== APZ42_027182, Tissue factor pathway inhibitor in Daphnia magna ==

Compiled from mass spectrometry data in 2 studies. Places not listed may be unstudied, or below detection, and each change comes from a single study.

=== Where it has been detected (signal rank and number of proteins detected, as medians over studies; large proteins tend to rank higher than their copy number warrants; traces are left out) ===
whole organism | rank 94 of 2300 (1 study)
whole body | rank 280 of 4400 (1 study)
gut | rank 1200 of 5000 (1 study)